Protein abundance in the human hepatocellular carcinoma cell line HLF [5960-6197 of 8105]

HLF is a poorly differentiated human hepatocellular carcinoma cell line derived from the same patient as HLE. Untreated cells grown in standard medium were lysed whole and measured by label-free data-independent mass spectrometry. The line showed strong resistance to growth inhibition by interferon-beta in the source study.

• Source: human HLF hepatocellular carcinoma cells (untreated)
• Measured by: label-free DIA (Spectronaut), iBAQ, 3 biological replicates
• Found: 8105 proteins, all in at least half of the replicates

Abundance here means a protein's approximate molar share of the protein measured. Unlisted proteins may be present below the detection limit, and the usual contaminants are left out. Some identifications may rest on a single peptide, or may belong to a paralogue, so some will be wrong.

rank	symbol	accession	protein_name	share (ppm)
5960	NCBP2AS2	Q69YL0	Protein NCBP2AS2	2.3
5961	R3HCC1L	Q7Z5L2	Coiled-coil domain-containing protein R3HCC1L	2.3
5962	NAA38	Q9BRA0	N-alpha-acetyltransferase 38, NatC auxiliary subunit	2.3
5963	KIF13B	Q9NQT8	Kinesin-like protein KIF13B	2.3
5964	TRIM24	O15164	Transcription intermediary factor 1-alpha	2.3
5965	NABP2	Q9BQ15	SOSS complex subunit B1	2.3
5966	ATN1	P54259	Atrophin-1	2.3
5967	VGLL4	Q14135	Transcription cofactor vestigial-like protein 4	2.3
5968	PDK1	Q15118	[Pyruvate dehydrogenase (acetyl-transferring)] kinase isozyme 1, mitochondrial	2.3
5969	KBTBD2	Q8IY47	Kelch repeat and BTB domain-containing protein 2	2.3
5970	RGS17	Q9UGC6	Regulator of G-protein signaling 17	2.3
5971	QSER1	Q2KHR3	Glutamine and serine-rich protein 1	2.3
5972	IRF9	Q00978	Interferon regulatory factor 9	2.3
5973	NOM1	Q5C9Z4	Nucleolar MIF4G domain-containing protein 1	2.3
5974	RAD17	O75943	Cell cycle checkpoint protein RAD17	2.3
5975	RINT1	Q6NUQ1	RAD50-interacting protein 1	2.3
5976	LPCAT2	Q7L5N7	Lysophosphatidylcholine acyltransferase 2	2.3
5977	MTHFR	P42898	Methylenetetrahydrofolate reductase (NADPH)	2.3
5978	DNAJC5	Q9H3Z4	DnaJ homolog subfamily C member 5	2.3
5979	SSBP2	P81877	Single-stranded DNA-binding protein 2	2.3
5980	GPN2	Q9H9Y4	GPN-loop GTPase 2	2.3
5981	FANCD2	Q9BXW9	Fanconi anemia group D2 protein	2.3
5982	CROT	Q9UKG9	Peroxisomal carnitine O-octanoyltransferase	2.3
5983	ITM2B	Q9Y287	Integral membrane protein 2B	2.3
5984	OSGIN1	Q9UJX0	Oxidative stress-induced growth inhibitor 1	2.3
5985	SLFN5	Q08AF3	Schlafen family member 5	2.3
5986	RFXAP	O00287	Regulatory factor X-associated protein	2.3
5987	CACTIN	Q8WUQ7	Splicing factor Cactin	2.3
5988	SLC19A1	P41440	Reduced folate transporter	2.3
5989	MED6	O75586	Mediator of RNA polymerase II transcription subunit 6	2.2
5990	DUSP11	O75319	RNA/RNP complex-1-interacting phosphatase	2.2
5991	PISD	Q9UG56	Phosphatidylserine decarboxylase proenzyme, mitochondrial	2.2
5992	EIF1B	O60739	Eukaryotic translation initiation factor 1b	2.2
5993	FBRS	Q9HAH7	Probable fibrosin-1	2.2
5994	MTX3	Q5HYI7	Metaxin-3	2.2
5995	ABHD5	Q8WTS1	1-acylglycerol-3-phosphate O-acyltransferase ABHD5	2.2
5996	KDM5A	P29375	Lysine-specific demethylase 5A	2.2
5997	DDX19B	Q9UMR2	ATP-dependent RNA helicase DDX19B	2.2
5998	RBM20	Q5T481	RNA-binding protein 20	2.2
5999	ZDHHC5	Q9C0B5	Palmitoyltransferase ZDHHC5	2.2
6000	RABGAP1L	Q5R372	Rab GTPase-activating protein 1-like	2.2
6001	TMEM245	Q9H330	Transmembrane protein 245	2.2
6002	BLTP3B	A0JNW5	Bridge-like lipid transfer protein family member 3B	2.2
6003	TNRC6B	Q9UPQ9	Trinucleotide repeat-containing gene 6B protein	2.2
6004	CDCA2	Q69YH5	Cell division cycle-associated protein 2	2.2
6005	CDK13	Q14004	Cyclin-dependent kinase 13	2.2
6006	NUP210	Q8TEM1	Nuclear pore membrane glycoprotein 210	2.2
6007	GLDC	P23378	Glycine dehydrogenase (decarboxylating), mitochondrial	2.2
6008	TNRC6A	Q8NDV7	Trinucleotide repeat-containing gene 6A protein	2.2
6009	NF1	P21359	Neurofibromin	2.2
6010	EXTL2	Q9UBQ6	Exostosin-like 2	2.2
6011	NEK6	Q9HC98	Serine/threonine-protein kinase Nek6	2.2
6012	OSTM1	Q86WC4	Osteopetrosis-associated transmembrane protein 1	2.2
6013	CFAP97	Q9P2B7	Cilia- and flagella-associated protein 97	2.2
6014	DUSP14	O95147	Dual specificity protein phosphatase 14	2.2
6015	TMEM222	Q9H0R3	Transmembrane protein 222	2.2
6016	ARMH3	Q5T2E6	Armadillo-like helical domain-containing protein 3	2.2
6017	GALNS	P34059	N-acetylgalactosamine-6-sulfatase	2.2
6018	ANKRD46	Q86W74	Ankyrin repeat domain-containing protein 46	2.2
6019	CHCHD5	Q9BSY4	Coiled-coil-helix-coiled-coil-helix domain-containing protein 5	2.2
6020	ABL2	P42684	Tyrosine-protein kinase ABL2	2.2
6021	TNIP1	Q15025	TNFAIP3-interacting protein 1	2.2
6022	PATZ1	Q9HBE1	POZ-, AT hook-, and zinc finger-containing protein 1	2.2
6023	ANGPTL4	Q9BY76	Angiopoietin-related protein 4	2.2
6024	OGFRL1	Q5TC84	Opioid growth factor receptor-like protein 1	2.2
6025	BHMT	Q93088	Betaine--homocysteine S-methyltransferase 1	2.2
6026	MAP3K11	Q16584	Mitogen-activated protein kinase kinase kinase 11	2.2
6027	KIAA0319L	Q8IZA0	Dyslexia-associated protein KIAA0319-like protein	2.2
6028	CADPS2	Q86UW7	Calcium-dependent secretion activator 2	2.2
6029	PANX1	Q96RD7	Pannexin-1	2.1
6030	RPAP2	Q8IXW5	Putative RNA polymerase II subunit B1 CTD phosphatase RPAP2	2.1
6031	ABCD1	P33897	ATP-binding cassette sub-family D member 1	2.1
6032	LHFPL2	Q6ZUX7	LHFPL tetraspan subfamily member 2 protein	2.1
6033	MGLL	Q99685	Monoglyceride lipase	2.1
6034	STK32C	Q86UX6	Serine/threonine-protein kinase 32C	2.1
6035	ALG13	Q9NP73	UDP-N-acetylglucosamine transferase subunit ALG13	2.1
6036	MEST	Q5EB52	Mesoderm-specific transcript homolog protein	2.1
6037	ENTPD6	O75354	Ectonucleoside triphosphate diphosphohydrolase 6	2.1
6038	SNTA1	Q13424	Alpha-1-syntrophin	2.1
6039	OCC1	Q8TAD7	Overexpressed in colon carcinoma 1 protein	2.1
6040	RNF187	Q5TA31	E3 ubiquitin-protein ligase RNF187	2.1
6041	DCP2	Q8IU60	m7GpppN-mRNA hydrolase	2.1
6042	CGAS	Q8N884	Cyclic GMP-AMP synthase	2.1
6043	LRRC8A	Q8IWT6	Volume-regulated anion channel subunit LRRC8A	2.1
6044	TCF19	Q9Y242	Transcription factor 19	2.1
6045	BNIP3L	O60238	BCL2/adenovirus E1B 19 kDa protein-interacting protein 3-like	2.1
6046	TAF5L	O75529	TAF5-like RNA polymerase II p300/CBP-associated factor-associated factor 65 kDa subunit 5L	2.1
6047	INPP5K	Q9BT40	Inositol polyphosphate 5-phosphatase K	2.1
6048	AP3S2	P59780	AP-3 complex subunit sigma-2	2.1
6049	ZNG1B	Q8IUF1	Zinc-regulated GTPase metalloprotein activator 1B	2.1
6050	NOL8	Q76FK4	Nucleolar protein 8	2.1
6051	ABHD4	Q8TB40	(Lyso)-N-acylphosphatidylethanolamine lipase	2.1
6052	TMEM38B	Q9NVV0	Trimeric intracellular cation channel type B	2.1
6053	MIDEAS	Q6PJG2	Mitotic deacetylase-associated SANT domain protein	2.1
6054	UNK	Q9C0B0	RING finger protein unkempt homolog	2.1
6055	MRNIP	Q6NTE8	MRN complex-interacting protein	2.1
6056	FGFR1	P11362	Fibroblast growth factor receptor 1	2.1
6057	ITPR3	Q14573	Inositol 1,4,5-trisphosphate-gated calcium channel ITPR3	2.1
6058	TFDP1	Q14186	Transcription factor Dp-1	2.1
6059	ULK3	Q6PHR2	Serine/threonine-protein kinase ULK3	2.1
6060	AP5S1	Q9NUS5	AP-5 complex subunit sigma-1	2.1
6061	RNF167	Q9H6Y7	E3 ubiquitin-protein ligase RNF167	2.1
6062	PI4KA	P42356	Phosphatidylinositol 4-kinase alpha	2.1
6063	STK11IP	Q8N1F8	Serine/threonine-protein kinase 11-interacting protein	2.1
6064	RFLNA	Q6ZTI6	Refilin-A	2.1
6065	STYX	Q8WUJ0	Serine/threonine/tyrosine-interacting protein	2.1
6066	ELL	P55199	RNA polymerase II elongation factor ELL	2.1
6067	CCDC85C	A6NKD9	Coiled-coil domain-containing protein 85C	2.1
6068	AZI2	Q9H6S1	5-azacytidine-induced protein 2	2.1
6069	TRIT1	Q9H3H1	tRNA dimethylallyltransferase	2.1
6070	PUSL1	Q8N0Z8	tRNA pseudouridine synthase-like 1	2.1
6071	WDR62	O43379	WD repeat-containing protein 62	2.1
6072	NDUFV3	P56181	NADH dehydrogenase [ubiquinone] flavoprotein 3, mitochondrial	2.1
6073	TTL	Q8NG68	Tubulin--tyrosine ligase	2.1
6074	ZNF217	O75362	Zinc finger protein 217	2.1
6075	EBAG9	O00559	Receptor-binding cancer antigen expressed on SiSo cells	2.1
6076	SPHK1	Q9NYA1	Sphingosine kinase 1	2.1
6077	POLR1H	Q9P1U0	DNA-directed RNA polymerase I subunit RPA12	2.1
6078	FGFR3	P22607	Fibroblast growth factor receptor 3	2.1
6079	TEX2	Q8IWB9	Testis-expressed protein 2	2.1
6080	HFE	Q30201	Hereditary hemochromatosis protein	2.1
6081	LDLRAP1	Q5SW96	Low density lipoprotein receptor adapter protein 1	2.1
6082	PPM1H	Q9ULR3	Protein phosphatase 1H	2.1
6083	PWWP2A	Q96N64	PWWP domain-containing protein 2A	2.1
6084	PI4KB	Q9UBF8	Phosphatidylinositol 4-kinase beta	2.1
6085	SERPINA3	P01011	Alpha-1-antichymotrypsin	2.1
6086	CISD3	P0C7P0	CDGSH iron-sulfur domain-containing protein 3, mitochondrial	2.1
6087	DLC1	Q96QB1	Rho GTPase-activating protein 7	2
6088	TUT4	Q5TAX3	Terminal uridylyltransferase 4	2
6089	SLC39A6	Q13433	Zinc transporter ZIP6	2
6090	TOPBP1	Q92547	DNA topoisomerase 2-binding protein 1	2
6091	KIAA0930	Q6ICG6	Uncharacterized protein KIAA0930	2
6092	KRT20	P35900	Keratin, type I cytoskeletal 20	2
6093	ZSCAN18	Q8TBC5	Zinc finger and SCAN domain-containing protein 18	2
6094	RAPGEF6	Q8TEU7	Rap guanine nucleotide exchange factor 6	2
6095	COL6A3	P12111	Collagen alpha-3(VI) chain	2
6096	CASP2	P42575	Caspase-2	2
6097	ICAM1	P05362	Intercellular adhesion molecule 1	2
6098	TDP1	Q9NUW8	Tyrosyl-DNA phosphodiesterase 1	2
6099	CHPT1	Q8WUD6	Cholinephosphotransferase 1	2
6100	PEX7	O00628	Peroxisomal targeting signal 2 receptor	2
6101	POLG	P54098	DNA polymerase subunit gamma-1	2
6102	NRBF2	Q96F24	Nuclear receptor-binding factor 2	2
6103	SLC12A9	Q9BXP2	Solute carrier family 12 member 9	2
6104	TANGO6	Q9C0B7	Transport and Golgi organization protein 6 homolog	2
6105	AKIRIN2	Q53H80	Akirin-2	2
6106	ITGB1BP1	O14713	Integrin beta-1-binding protein 1	2
6107	PAXIP1	Q6ZW49	PAX-interacting protein 1	2
6108	LAPTM4A	Q15012	Lysosomal-associated transmembrane protein 4A	2
6109	ARNT	P27540	Aryl hydrocarbon receptor nuclear translocator	2
6110	MAP4K2	Q12851	Mitogen-activated protein kinase kinase kinase kinase 2	2
6111	NKIRAS1	Q9NYS0	NF-kappa-B inhibitor-interacting Ras-like protein 1	2
6112	TRIM41	Q8WV44	E3 ubiquitin-protein ligase TRIM41	2
6113	PAFAH2	Q99487	Platelet-activating factor acetylhydrolase 2, cytoplasmic	2
6114	PLSCR1	O15162	Phospholipid scramblase 1	2
6115	MED14	O60244	Mediator of RNA polymerase II transcription subunit 14	2
6116	GABARAPL1	Q9H0R8	Gamma-aminobutyric acid receptor-associated protein-like 1	2
6117	MCM10	Q7L590	Protein MCM10 homolog	2
6118	TFE3	P19532	Transcription factor E3	2
6119	PRELID1	Q9Y255	PRELI domain-containing protein 1, mitochondrial	2
6120	ASB3	Q9Y575	Ankyrin repeat and SOCS box protein 3	2
6121	FOCAD	Q5VW36	Focadhesin	2
6122	TMEM63A	O94886	Mechanosensitive cation channel TMEM63A	2
6123	CLCN3	P51790	H(+)/Cl(-) exchange transporter 3	2
6124	CYLD	Q9NQC7	Ubiquitin carboxyl-terminal hydrolase CYLD	2
6125	TPBG	Q13641	Trophoblast glycoprotein	2
6126	STARD4	Q96DR4	StAR-related lipid transfer protein 4	2
6127	LGR4	Q9BXB1	Leucine-rich repeat-containing G-protein coupled receptor 4	2
6128	TOP1MT	Q969P6	DNA topoisomerase I, mitochondrial	2
6129	ZNF595	Q8IYB9	Zinc finger protein 595	2
6130	GGT7	Q9UJ14	Glutathione hydrolase 7	2
6131	PPFIBP2	Q8ND30	Liprin-beta-2	2
6132	ANKRD49	Q8WVL7	Ankyrin repeat domain-containing protein 49	2
6133	CFAP47	Q6ZTR5	Cilia- and flagella-associated protein 47	2
6134	FBXL15	Q9H469	F-box/LRR-repeat protein 15	2
6135	SUGCT	Q9HAC7	Succinyl-CoA:glutarate CoA-transferase	2
6136	TLK2	Q86UE8	Serine/threonine-protein kinase tousled-like 2	2
6137	RBFA	Q8N0V3	Putative ribosome-binding factor A, mitochondrial	2
6138	ACOT7L	Q6ZUV0	Putative cytosolic acyl coenzyme A thioester hydrolase-like	2
6139	TUBGCP6	Q96RT7	Gamma-tubulin complex component 6	1.9
6140	ENKD1	Q9H0I2	Enkurin domain-containing protein 1	1.9
6141	AP5Z1	O43299	AP-5 complex subunit zeta-1	1.9
6142	UHRF2	Q96PU4	E3 ubiquitin-protein ligase UHRF2	1.9
6143	ITGB1BP2	Q9UKP3	Integrin beta-1-binding protein 2	1.9
6144	NAB1	Q13506	NGFI-A-binding protein 1	1.9
6145	BTBD10	Q9BSF8	BTB/POZ domain-containing protein 10	1.9
6146	USP33	Q8TEY7	Ubiquitin carboxyl-terminal hydrolase 33	1.9
6147	TSPAN6	O43657	Tetraspanin-6	1.9
6148	FER	P16591	Tyrosine-protein kinase Fer	1.9
6149	STAT5B	P51692	Signal transducer and activator of transcription 5B	1.9
6150	PLPP6	Q8IY26	Polyisoprenoid diphosphate/phosphate phosphohydrolase PLPP6	1.9
6151	ING5	Q8WYH8	Inhibitor of growth protein 5	1.9
6152	NR2C2	P49116	Nuclear receptor subfamily 2 group C member 2	1.9
6153	EBI3	Q14213	Interleukin-27 subunit beta	1.9
6154	REEP6	Q96HR9	Receptor expression-enhancing protein 6	1.9
6155	ADH4	P08319	All-trans-retinol dehydrogenase [NAD(+)] ADH4	1.9
6156	PRKD1	Q15139	Serine/threonine-protein kinase D1	1.9
6157	NARF	Q9UHQ1	Nuclear prelamin A recognition factor	1.9
6158	IQSEC1	Q6DN90	IQ motif and SEC7 domain-containing protein 1	1.9
6159	RRAGA	Q7L523	Ras-related GTP-binding protein A	1.9
6160	PTPN9	P43378	Tyrosine-protein phosphatase non-receptor type 9	1.9
6161	MGAT4B	Q9UQ53	Alpha-1,3-mannosyl-glycoprotein 4-beta-N-acetylglucosaminyltransferase B	1.9
6162	SLC9A6	Q92581	Sodium/hydrogen exchanger 6	1.9
6163	LPIN1	Q14693	Phosphatidate phosphatase LPIN1	1.9
6164	TLN2	Q9Y4G6	Talin-2	1.9
6165	NGRN	Q9NPE2	Neugrin	1.9
6166	GPBP1	Q86WP2	Vasculin	1.9
6167	UBAC1	Q9BSL1	Ubiquitin-associated domain-containing protein 1	1.9
6168	GTPBP8	Q8N3Z3	GTP-binding protein 8	1.9
6169	BTD	P43251	Biotinidase	1.9
6170	PNPLA2	Q96AD5	Patatin-like phospholipase domain-containing protein 2	1.9
6171	LRP1	Q07954	Prolow-density lipoprotein receptor-related protein 1	1.9
6172	MTMR12	Q9C0I1	Myotubularin-related protein 12	1.9
6173	SELENOO	Q9BVL4	Protein adenylyltransferase SelO, mitochondrial	1.9
6174	FBXW8	Q8N3Y1	F-box/WD repeat-containing protein 8	1.9
6175	ATPAF2	Q8N5M1	ATP synthase mitochondrial F1 complex assembly factor 2	1.9
6176	ETNPPL	Q8TBG4	Ethanolamine-phosphate phospho-lyase	1.9
6177	RRN3	Q9NYV6	RNA polymerase I-specific transcription initiation factor RRN3	1.9
6178	CLN3	Q13286	Battenin	1.9
6179	KCTD3	Q9Y597	BTB/POZ domain-containing protein KCTD3	1.9
6180	PHC3	Q8NDX5	Polyhomeotic-like protein 3	1.9
6181	RILPL1	Q5EBL4	RILP-like protein 1	1.9
6182	CCDC8	Q9H0W5	Coiled-coil domain-containing protein 8	1.9
6183	APAF1	O14727	Apoptotic protease-activating factor 1	1.9
6184	COL4A1	P02462	Collagen alpha-1(IV) chain	1.9
6185	BLTP3A	Q6BDS2	Bridge-like lipid transfer protein family member 3A	1.9
6186	ACSS1	Q9NUB1	Acetyl-coenzyme A synthetase 2-like, mitochondrial	1.9
6187	ARHGEF17	Q96PE2	Rho guanine nucleotide exchange factor 17	1.9
6188	PHF2	O75151	Lysine-specific demethylase PHF2	1.9
6189	CNOT6L	Q96LI5	CCR4-NOT transcription complex subunit 6-like	1.9
6190	MT-CO3	P00414	Cytochrome c oxidase subunit 3	1.9
6191	CLEC3B	P05452	Tetranectin	1.9
6192	FEZ2	Q9UHY8	Fasciculation and elongation protein zeta-2	1.9
6193	NIPBL	Q6KC79	Nipped-B-like protein	1.9
6194	LYSMD1	Q96S90	LysM and putative peptidoglycan-binding domain-containing protein 1	1.9
6195	ERCC6	P0DP91	Chimeric ERCC6-PGBD3 protein	1.8
6196	LPIN2	Q92539	Phosphatidate phosphatase LPIN2	1.8
6197	CENPO	Q9BU64	Centromere protein O	1.8